== MYT1L-associated proteins immunoprecipitated from newborn wild-type mouse brain ==

MYT1L is a zinc-finger transcription factor found in nearly all neurons, and its mutations are linked to autism and other neurodevelopmental disorders. Single brain hemispheres from wild-type mouse pups on the day of birth were lysed, and proteins were captured with an anti-MYT1L antibody or with a non-specific IgG. Proteins recovered with the specific antibody but not with IgG are candidate MYT1L partners.

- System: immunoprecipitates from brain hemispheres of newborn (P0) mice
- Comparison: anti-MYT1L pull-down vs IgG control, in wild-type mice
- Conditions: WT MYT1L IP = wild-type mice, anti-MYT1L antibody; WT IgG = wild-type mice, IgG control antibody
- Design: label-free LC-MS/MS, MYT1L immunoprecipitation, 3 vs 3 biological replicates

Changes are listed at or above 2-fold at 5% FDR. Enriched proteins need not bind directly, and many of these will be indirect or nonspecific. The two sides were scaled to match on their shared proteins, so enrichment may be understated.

Of 526 proteins compared, 150 were enriched.

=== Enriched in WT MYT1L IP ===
- Myt1l Myelin transcription factor 1-like protein	37000×
- Septin9 Septin-9	6500×
- Rcor3 REST corepressor 3	6400×
- Kdm1a Lysine-specific histone demethylase 1A	5000×
- Apc Adenomatous polyposis coli protein	3300×
- Bcr Breakpoint cluster region protein	1700×
- Evl Ena/VASP-like protein	1400×
- Septin2 Septin-2	1400×
- Rasip1 Ras-interacting protein 1	1100×
- Pex14 Peroxisomal membrane protein PEX14	1100×
- Septin11 Septin-11	620×
- Afdn Afadin	480×
- Fasn Fatty acid synthase	450×
- Eif3a Eukaryotic translation initiation factor 3 subunit A	440×
- Uaca Uveal autoantigen with coiled-coil domains and ankyrin repeats	430×
- Atrx Transcriptional regulator ATRX	390×
- Znf580 Zinc finger protein 580	330×
- Ank2 Ankyrin-2	230×
- Eif3h Eukaryotic translation initiation factor 3 subunit H	230×
- Septin5 Septin-5	160×
- Tjp1 Tight junction protein 1	140×
- Triobp TRIO and F-actin-binding protein	130×
- Ppp1r12a Protein phosphatase 1 regulatory subunit 12A	120×
- Tanc2 Protein TANC2	110×
- Mycbp2 E3 ubiquitin-protein ligase MYCBP2	99×
- Sptbn1 Spectrin beta chain, non-erythrocytic 1	97×
- Eif3i Eukaryotic translation initiation factor 3 subunit I	94×
- Rai14 Ankycorbin	83×
- Ddi2 Protein DDI1 homolog 2	83×
- Septin7 Septin-7	81×
- Mrtfb Myocardin-related transcription factor B	71×
- Septin6 Septin-6	57×
- Eif3l Eukaryotic translation initiation factor 3 subunit L	56×
- Sptan1 Spectrin alpha chain, non-erythrocytic 1	48×
- Nup50 Nuclear pore complex protein Nup50	47×
- Mff Mitochondrial fission factor	43×
- Mta2 Metastasis-associated protein MTA2	40×
- Cpsf7 Cleavage and polyadenylation specificity factor subunit 7	40×
- Ogt UDP-N-acetylglucosamine--peptide N-acetylglucosaminyltransferase 110 kDa subunit	33×
- Eif4a1 Eukaryotic initiation factor 4A-I	31×
- Cav1 Caveolin-1	30×
- Chd8 Chromodomain-helicase-DNA-binding protein 8	27×
- Tcof1 Treacle protein	25×
- Maz Myc-associated zinc finger protein	24×
- Camk2g Calcium/calmodulin-dependent protein kinase type II subunit gamma	23×
- Hdac2 Histone deacetylase 2	21×
- Sympk Symplekin	18×
- Ccdc88a Girdin	16×
- Gatad2b Transcriptional repressor p66-beta	16×
- Mta1 Metastasis-associated protein MTA1	15×
- Ctnnb1 Catenin beta-1	14×
- Hspa9 Stress-70 protein, mitochondrial	13×
- Nudt21 Cleavage and polyadenylation specificity factor subunit 5	12×
- Bcas2 Pre-mRNA-splicing factor SPF27	12×
- Septin3 Neuronal-specific septin-3	11×
- Cnot1 CCR4-NOT transcription complex subunit 1	9.5×
- Hspd1 60 kDa heat shock protein, mitochondrial	8.7×
- Ank3 Ankyrin-3	8.4×
- Adnp Activity-dependent neuroprotector homeobox protein	7.2×
- Kif21a Kinesin-like protein KIF21A	6.7×
- Git1 ARF GTPase-activating protein GIT1	6.5×
- Eif3f Eukaryotic translation initiation factor 3 subunit F	6.2×
- Zc3h4 Zinc finger CCCH domain-containing protein 4	6.1×
- Dock7 Dedicator of cytokinesis protein 7	6×
- Camk2a Calcium/calmodulin-dependent protein kinase type II subunit alpha	5.9×
- Chd5 Chromodomain-helicase-DNA-binding protein 5	5.7×
- Cpsf6 Cleavage and polyadenylation specificity factor subunit 6	5.6×
- Plrg1 Pleiotropic regulator 1	5.3×
- Srgap1 SLIT-ROBO Rho GTPase-activating protein 1	5×
- Acin1 Apoptotic chromatin condensation inducer in the nucleus	4.8×
- Srcin1 SRC kinase signaling inhibitor 1	4.8×
- Camk2d Calcium/calmodulin-dependent protein kinase type II subunit delta	4.7×
- Eif3c Eukaryotic translation initiation factor 3 subunit C	4.5×
- Znf638 Zinc finger protein 638	4.5×
- Zmym4 Zinc finger MYM-type protein 4	4.5×
- Srrm2 Serine/arginine repetitive matrix protein 2	4.4×
- Jakmip1 Janus kinase and microtubule-interacting protein 1	4.4×
- Camk2b Calcium/calmodulin-dependent protein kinase type II subunit beta	4.4×
- Mb21d2 Nucleotidyltransferase MB21D2	4.2×
- Mbd3 Methyl-CpG-binding domain protein 3	4.2×
- Farp1 FERM, ARHGEF and pleckstrin domain-containing protein 1	3.8×
- Rbbp7 Histone-binding protein RBBP7	3.6×
- Arhgef7 Rho guanine nucleotide exchange factor 7	3.6×
- Satb2 DNA-binding protein SATB2	3.6×
- Vapb Vesicle-associated membrane protein-associated protein B	3.6×
- Srsf4 Serine/arginine-rich splicing factor 4	3.5×
- Kpnb1 Importin subunit beta-1	3.4×
- Smarcd1 SWI/SNF-related matrix-associated actin-dependent regulator of chromatin subfamily D member 1	3.3×
- Zbtb18 Zinc finger and BTB domain-containing protein 18	3.3×
- Map1a Microtubule-associated protein 1A	3.3×
- Ranbp2 E3 SUMO-protein ligase RanBP2	3.3×
- Ktn1 Kinectin	3.2×
- Nup133 Nuclear pore complex protein Nup133	3×
- Rpl31 Large ribosomal subunit protein eL31	3×
- Smarce1 SWI/SNF-related matrix-associated actin-dependent regulator of chromatin subfamily E member 1	3×
- Nlgn3 Neuroligin-3	2.9×
- Csnk2a1 Casein kinase II subunit alpha	2.9×
- Gprasp1 G-protein coupled receptor-associated sorting protein 1	2.9×
- Cdc5l Cell division cycle 5-like protein	2.8×
- Zkscan3 Zinc finger protein with KRAB and SCAN domains 3	2.8×
- Rbbp4 Histone-binding protein RBBP4	2.8×
- Edc3 Enhancer of mRNA-decapping protein 3	2.7×
- Prpf19 Pre-mRNA-processing factor 19	2.7×
- Ppp1cb Serine/threonine-protein phosphatase PP1-beta catalytic subunit	2.6×
- Smarcc2 SWI/SNF complex subunit SMARCC2	2.6×
- Tpr Nucleoprotein TPR	2.5×
- Akt1s1 Proline-rich AKT1 substrate 1	2.4×
- Smarcd3 SWI/SNF-related matrix-associated actin-dependent regulator of chromatin subfamily D member 3	2.4×
- Rpl14 Large ribosomal subunit protein eL14	2.2×
- G3bp2 Ras GTPase-activating protein-binding protein 2	2.2×
- Iqsec1 IQ motif and SEC7 domain-containing protein 1	2.1×
- Rpl8 Large ribosomal subunit protein uL2	2.1×

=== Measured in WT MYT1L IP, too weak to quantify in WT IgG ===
- Strn Striatin	3/3 replicates
- Phf21a PHD finger protein 21A	3/3 replicates
- Septin8 Septin-8	3/3 replicates
- Eloa Elongin-A	3/3 replicates
- Sybu Syntabulin	3/3 replicates
- Pdxdc1 Pyridoxal-dependent decarboxylase domain-containing protein 1	3/3 replicates
- Nsd3 Histone-lysine N-methyltransferase NSD3	3/3 replicates
- Eif3e Eukaryotic translation initiation factor 3 subunit E	3/3 replicates
- Ttc9b Tetratricopeptide repeat protein 9B	3/3 replicates
- Gulp1 PTB domain-containing engulfment adapter protein 1	3/3 replicates
- Lzts3 Leucine zipper putative tumor suppressor 3	3/3 replicates
- Tsg101 Tumor susceptibility gene 101 protein	3/3 replicates
- Slx4 Structure-specific endonuclease subunit SLX4	3/3 replicates
- Eif3g Eukaryotic translation initiation factor 3 subunit G	3/3 replicates
- Pex5 Peroxisomal targeting signal 1 receptor	3/3 replicates
- H3-3a/H3-5 Histone H3.3	3/3 replicates
- Yap1 Transcriptional coactivator YAP1	3/3 replicates
- Septin10 Septin-10	3/3 replicates
- Uprt Uracil phosphoribosyltransferase homolog	3/3 replicates
- Zc3h11a Zinc finger CCCH domain-containing protein 11A	3/3 replicates
- Scoc Short coiled-coil protein	3/3 replicates
- Phf21b PHD finger protein 21B	3/3 replicates
- Smarcb1 SWI/SNF-related matrix-associated actin-dependent regulator of chromatin subfamily B member 1	3/3 replicates
- Pawr PRKC apoptosis WT1 regulator protein	3/3 replicates
- Eif3k Eukaryotic translation initiation factor 3 subunit K	3/3 replicates
- Mrtfa Myocardin-related transcription factor A	3/3 replicates
- Rab11fip2 Rab11 family-interacting protein 2	3/3 replicates
- Rcor2 REST corepressor 2	3/3 replicates
- Slx4ip Protein SLX4IP	3/3 replicates
- Cdc123 Translation initiation factor eIF2 assembly protein	3/3 replicates
- Tasp1 Threonine aspartase 1	3/3 replicates
- Nav1 Neuron navigator 1	3/3 replicates
- Ercc1 DNA excision repair protein ERCC-1	3/3 replicates
- Mprip Myosin phosphatase Rho-interacting protein	3/3 replicates
- Golga3 Golgin subfamily A member 3	3/3 replicates
- Vps28 Vacuolar protein sorting-associated protein 28 homolog	3/3 replicates
- Setd5 Histone-lysine N-methyltransferase SETD5	3/3 replicates
- Hax1 HCLS1-associated protein X-1	3/3 replicates

Besides MYT1L itself, the most enriched proteins include the histone demethylase LSD1 (Kdm1a), REST corepressor 3 and PHF21A, all parts of the LSD1–CoREST corepressor complex, which fits MYT1L's known role as a transcriptional repressor. Several septins and eIF3 translation-initiation subunits are also strongly enriched; these may be indirect or post-lysis associations and need independent confirmation. The autism-linked chromatin remodeller CHD8 is enriched more modestly.